# NDA1 Internal alternative NAD(P)H-ubiquinone oxidoreductase A1, mitochondrial, Arabidopsis thaliana

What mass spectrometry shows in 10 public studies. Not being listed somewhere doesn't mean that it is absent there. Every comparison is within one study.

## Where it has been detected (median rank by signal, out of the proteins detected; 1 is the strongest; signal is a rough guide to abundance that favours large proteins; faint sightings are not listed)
  cell suspension culture | no. 1600 of 4800 (1 study)
  root | no. 2000 of 6100 (2 studies, 1800 to 2200)
  dry seed | no. 1500 of 2800 (1 study)
  leaf | no. 1900 of 2900 (2 studies, 1500 to 2300)
  cultured cells | no. 2700 of 5100 (2 studies, 2300 to 3200)

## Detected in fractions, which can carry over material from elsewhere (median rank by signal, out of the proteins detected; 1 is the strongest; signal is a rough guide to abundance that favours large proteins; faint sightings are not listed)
  seed, polysomes | no. 1600 of 6400 (1 study)

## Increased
  imbibed (48 h) vs after-ripened seeds, monosomal fraction, in seeds of Arabidopsis thaliana accession Cvi-0: 3.2-fold (n=3)
  Cvi-0 vs Col-0, freshly harvested seeds, monosomal fraction, in seeds of Arabidopsis thaliana accession Cvi-0 vs seeds of Arabidopsis thaliana accession Col-0: quantified only in Cvi FH mono (n=3)
  Cvi-0 vs Col-0, imbibed seeds, monosomal fraction, in seeds of Arabidopsis thaliana accession Cvi-0 vs seeds of Arabidopsis thaliana accession Col-0: quantified only in Cvi IM mono (n=3)
  light-grown vs dark-grown, in Arabidopsis thaliana cell suspension cultures: 2-fold (n=4)
  nitrogen starvation vs control with nitrogen, in Arabidopsis thaliana Col-0 plants: 3.3-fold (n=4)
  nitrogen starvation vs control with nitrogen, in atg5 knockout, in Arabidopsis thaliana plants: 3.6-fold (n=4)
  nitrogen starvation vs control with nitrogen, in atg7 knockout, in Arabidopsis thaliana plants: 3.7-fold (n=4)

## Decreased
  phosphate vs phosphate-starved, in Arabidopsis thaliana suspension cell cultures: 1.5-fold (n=4)